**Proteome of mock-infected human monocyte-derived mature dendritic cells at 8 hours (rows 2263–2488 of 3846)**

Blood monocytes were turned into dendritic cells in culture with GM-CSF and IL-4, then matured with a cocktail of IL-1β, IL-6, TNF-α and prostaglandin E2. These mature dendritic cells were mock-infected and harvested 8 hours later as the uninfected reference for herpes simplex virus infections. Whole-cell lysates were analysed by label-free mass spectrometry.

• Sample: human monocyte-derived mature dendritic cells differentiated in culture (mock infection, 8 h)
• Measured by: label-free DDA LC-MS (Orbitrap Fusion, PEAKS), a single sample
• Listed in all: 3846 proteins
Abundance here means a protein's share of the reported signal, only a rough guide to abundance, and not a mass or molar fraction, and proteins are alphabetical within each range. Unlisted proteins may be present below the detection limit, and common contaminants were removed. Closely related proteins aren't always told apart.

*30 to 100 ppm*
gene_name	description
ABR	Active breakpoint cluster region-related protein
BCKDK	Branched-chain alpha-ketoacid dehydrogenase kinase
COQ9	Ubiquinone biosynthesis protein COQ9, mitochondrial
DPM1	Dolichol-phosphate mannosyltransferase subunit 1
DTX3L	E3 ubiquitin-protein ligase DTX3L
ETFDH	Electron transfer flavoprotein-ubiquinone oxidoreductase, mitochondrial
FHOD1	FH1/FH2 domain-containing protein 1
GBA1	Lysosomal acid glucosylceramidase
GMPS	GMP synthase [glutamine-hydrolyzing]
GRN	Progranulin
HARS2	Histidine--tRNA ligase, mitochondrial
HDAC6	Protein deacetylase HDAC6
HIKESHI	Protein Hikeshi
KRAS	GTPase KRas
LSM1	U6 snRNA-associated Sm-like protein LSm1
MRPL46	Large ribosomal subunit protein mL46
PAK1	Serine/threonine-protein kinase PAK 1
PPP1R8	Nuclear inhibitor of protein phosphatase 1
PTPN2	Tyrosine-protein phosphatase non-receptor type
RELB	Transcription factor RelB
RRAS	Ras-related protein R-Ras
SCYL1	N-terminal kinase-like protein
SEC24A	Protein transport protein Sec24A
SNAPIN	SNARE-associated protein Snapin
STUB1	E3 ubiquitin-protein ligase CHIP
TACC3	Transforming acidic coiled-coil-containing protein 3
TBC1D2	TBC1 domain family member 2A
TMCC3	Transmembrane and coiled-coil domain family 3 isoform CRA_c
USP10	Ubiquitin carboxyl-terminal hydrolase 10

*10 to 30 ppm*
symbol	description
A0A0B4J203	receptor protein-tyrosine kinase
ABCB7	Iron-sulfur clusters transporter ABCB7, mitochondrial
ACADS	Short-chain specific acyl-CoA dehydrogenase, mitochondrial
ACP2	Lysosomal acid phosphatase
ACTG1	Actin, cytoplasmic 2
ACVRL1	Serine/threonine-protein kinase receptor
ADAM10	Disintegrin and metalloproteinase domain-containing protein 10
ADD1	Alpha-adducin
AFDN	Afadin
AFG3L2	Mitochondrial inner membrane m-AAA protease component AFG3L2
AGPAT3	1-acyl-sn-glycerol-3-phosphate acyltransferase gamma
AIF1	Allograft inflammatory factor 1
ANO6	Anoctamin-6
AP1G2	AP-1 complex subunit gamma-like 2
ARF3	ADP-ribosylation factor 3
ARFGEF1	Brefeldin A-inhibited guanine nucleotide-exchange protein 1
ARHGAP17	Rho GTPase-activating protein 17
ASPH	Aspartyl/asparaginyl beta-hydroxylase
ATAD3A	ATPase family AAA domain-containing protein 3A
ATG101	Autophagy-related protein 101
ATL1	Atlastin-1
ATP2B4	Plasma membrane calcium-transporting ATPase 4
BABAM1	BRISC and BRCA1-A complex member 1
BAIAP2	BAR/IMD domain-containing adapter protein 2
BCKDHB	2-oxoisovalerate dehydrogenase subunit beta, mitochondrial
BIRC6	Dual E2 ubiquitin-conjugating enzyme/E3 ubiquitin-protein ligase BIRC6
BLOC1S1	Biogenesis of lysosome-related organelles complex 1 subunit 1
CAMK1	Calcium/calmodulin-dependent protein kinase type 1
CCDC124	Coiled-coil domain-containing protein 124
CD200R1	Cell surface glycoprotein CD200 receptor 1
CD36	Platelet glycoprotein 4
CDK7	Cyclin-dependent kinase 7
CDS2	Phosphatidate cytidylyltransferase 2
CELF1	CUG triplet repeat RNA binding protein 1 isoform CRA_c
CHMP2A	Charged multivesicular body protein 2a
CHMP3	Charged multivesicular body protein 3
CIAO2A	Cytosolic iron-sulfur assembly component 2A
CNOT3	CCR4-NOT transcription complex subunit 3
COMMD10	COMM domain-containing protein 10
CPNE2	Copine-2
CR1	Complement receptor type 1
CREM	cAMP-responsive element modulator
CRLF2	Cytokine receptor-like factor 2
CSTF3	Cleavage stimulation factor subunit 3
DCP1A	mRNA-decapping enzyme 1A
DCTN1	Dynactin subunit 1
DDX3Y	ATP-dependent RNA helicase DDX3Y
DHODH	Dihydroorotate dehydrogenase (quinone) mitochondrial
DHRS4	Dehydrogenase/reductase SDR family member 4
DIS3	Exosome complex exonuclease RRP44
DNAJB12	DnaJ (Hsp40) homolog subfamily B member 12 isoform CRA_c
DOCK11	Dedicator of cytokinesis protein 11
DRAP1	Dr1-associated corepressor
DYNLT3	Dynein light chain Tctex-type 3
EIF1AY	Eukaryotic translation initiation factor 1A, Y-chromosomal
EIF2B3	Translation initiation factor eIF2B subunit gamma
EIF2B5	Translation initiation factor eIF2B subunit epsilon
EMC4	ER membrane protein complex subunit 4
ENG	Endoglin
ERLEC1	Endoplasmic reticulum lectin 1
EXOC7	Exocyst complex component 7
FAM107B	Protein FAM107B
FAM3C	Protein FAM3C
FES	Tyrosine-protein kinase Fes/Fps
FOXO1	Forkhead box protein O1
FRYL	Protein furry homolog-like
FXR2	RNA-binding protein FXR2
GAB2	GRB2-associated-binding protein 2
GALNS	N-acetylgalactosamine-6-sulfatase
GALNT2	Polypeptide N-acetylgalactosaminyltransferase 2
GALNT7	N-acetylgalactosaminyltransferase 7
GIGYF2	GRB10-interacting GYF protein 2
GLTP	Glycolipid transfer protein
GOLGA2	Golgin subfamily A member 2
GOLGA3	Golgin subfamily A member 3
GOLGB1	Golgin subfamily B member 1
H0Y626	RING-type E3 ubiquitin transferase
HDHD5	Haloacid dehalogenase-like hydrolase domain-containing 5
HEBP1	Heme-binding protein 1
HECTD1	E3 ubiquitin-protein ligase HECTD1
HEXA	Beta-hexosaminidase
HEXIM1	Protein HEXIM1
HK1	Hexokinase-1
HLA-F	HLA class I histocompatibility antigen, alpha chain F
HOMER2	Homer protein homolog 2
IGSF8	Immunoglobulin superfamily member 8
IRF3	Interferon regulatory factor 3
JUNB	Transcription factor JunB
KEAP1	Kelch-like ECH-associated protein 1
KXD1	KxDL motif-containing protein 1
LIMD1	LIM domain-containing protein 1
LMNA	Prelamin-A/C
LPCAT1	Lysophosphatidylcholine acyltransferase 1
LRCH3	DISP complex protein LRCH3
LRRC40	Leucine-rich repeat-containing protein 40
MAN2C1	Alpha-mannosidase 2C1
MAP2K2	Dual specificity mitogen-activated protein kinase kinase 2
MEAK7	MTOR-associated protein MEAK7
MFAP1	Microfibrillar-associated protein 1
MIX23	Protein MIX23
MMS19	MMS19 nucleotide excision repair protein homolog
MRPL37	Large ribosomal subunit protein mL37
MRPL48	Large ribosomal subunit protein mL48
MRPL49	Large ribosomal subunit protein mL49
MRPS18B	Small ribosomal subunit protein mS40
MT-ND5	NADH-ubiquinone oxidoreductase chain 5
NAPG	Gamma-soluble NSF attachment protein
NBEAL2	Neurobeachin-like protein 2
NCK1	SH2/SH3 adapter protein NCK1
NDRG3	Protein NDRG3
NECTIN2	Nectin-2
NIF3L1	NIF3-like protein 1
NISCH	Nischarin
NIT1	Deaminated glutathione amidase
NLN	Neurolysin, mitochondrial
NRP2	Neuropilin-2
NUCB2	Nucleobindin 2 isoform CRA_b
NUP50	Nuclear pore complex protein Nup50
OBSCN	Obscurin
OCIAD1	OCIA domain-containing protein 1
ORAI1	Calcium release-activated calcium channel protein 1
OS9	Protein OS-9
OSTM1	Osteopetrosis-associated transmembrane protein 1
P4HA1	Prolyl 4-hydroxylase subunit alpha-1
PARP12	Protein mono-ADP-ribosyltransferase PARP12
PAXX	Protein PAXX
PBXIP1	Pre-B-cell leukemia transcription factor-interacting protein 1
PDCD1LG2	Programmed cell death 1 ligand 2
PLRG1	Pleiotropic regulator 1
PPIP5K2	Inositol hexakisphosphate and diphosphoinositol-pentakisphosphate kinase 2
PPP2R1B	Serine/threonine-protein phosphatase 2A 65 kDa regulatory subunit A beta isoform
PPP2R5A	Serine/threonine-protein phosphatase 2A 56 kDa regulatory subunit alpha isoform
PPP6R3	Serine/threonine-protein phosphatase 6 regulatory subunit 3
PRKAR1B	cAMP-dependent protein kinase type I-beta regulatory subunit
PTGR1	Prostaglandin reductase 1
PWP1	Periodic tryptophan protein 1 homolog
QRICH1	Transcriptional regulator QRICH1
RAB12	Ras-related protein Rab-12
RAB27A	Ras-related protein Rab-27A
RAB3GAP2	Rab3 GTPase-activating protein non-catalytic subunit
RAB43	Ras-related protein Rab-43
RABEP2	Rab GTPase-binding effector protein 2
RABGAP1	Rab GTPase-activating protein 1
RASA1	Ras GTPase-activating protein 1
RASSF4	Ras association domain-containing protein 4
RBM22	Pre-mRNA-splicing factor RBM22
RMDN2	Regulator of microtubule dynamics protein 2
RPL31	Large ribosomal subunit protein eL31
RSL1D1	Ribosomal L1 domain-containing protein 1
S100A13	Protein S100-A13
SEC24B	Protein transport protein Sec24B
SEC63	Translocation protein SEC63 homolog
SIPA1	Signal-induced proliferation-associated protein 1
SLC1A4	Neutral amino acid transporter A
SMAD2	Mothers against decapentaplegic homolog 2
SMARCA4	SWI/SNF-related matrix-associated actin-dependent regulator of chromatin subfamily A member 4
SPART	Spartin
SPTB	Spectrin beta chain, erythrocytic
SRM	Spermidine synthase
ST3GAL1	CMP-N-acetylneuraminate-beta-galactosamide-alpha-2,3-sialyltransferase 1
STARD7	StAR-related lipid transfer protein 7, mitochondrial
STK38	Serine/threonine-protein kinase 38
STOM	Stomatin
STX5	Syntaxin-5
TAB1	TGF-beta-activated kinase 1 and MAP3K7-binding protein 1
TACO1	Translational activator of cytochrome c oxidase 1
TBC1D9B	TBC1 domain family member 9B
TBK1	Serine/threonine-protein kinase TBK1
TBL1XR1	F-box-like/WD repeat-containing protein TBL1XR1
TBRG4	FAST kinase domain-containing protein 4
TMEM214	Transmembrane protein 214
TOMM22	Mitochondrial import receptor subunit TOM22 homolog
TOR1A	Torsin-1A
TOR3A	Torsin-3A
TPD52	Tumor protein D52
TRMT1L	tRNA (guanine(27)-N(2))-dimethyltransferase
TWF1	Twinfilin-1
UBE3A	Ubiquitin-protein ligase E3A
UBE4A	Ubiquitin conjugation factor E4 A
UCHL1	Ubiquitin carboxyl-terminal hydrolase isozyme L1
UEVLD	Ubiquitin-conjugating enzyme E2 variant 3
UMPS	Uridine 5'-monophosphate synthase
UNC13D	Protein unc-13 homolog D
UQCRQ	Cytochrome b-c1 complex subunit 8
USP24	Ubiquitin carboxyl-terminal hydrolase 24
USP39	U4/U6.U5 tri-snRNP-associated protein 2
UVRAG	UV radiation resistance-associated gene protein
VPS25	Vacuolar protein-sorting-associated protein 25
VPS41	Vacuolar protein sorting-associated protein 41 homolog
WDR26	WD repeat-containing protein 26
WDR5	WD repeat-containing protein 5
WDR6	tRNA (34-2'-O)-methyltransferase regulator WDR6
YBX1	Y-box-binding protein 1
ZNF207	BUB3-interacting and GLEBS motif-containing protein ZNF207
ZPR1	Zinc finger protein ZPR1
ZRANB2	Zinc finger Ran-binding domain-containing protein 2
ZZEF1	Zinc finger ZZ-type and EF-hand domain-containing protein 1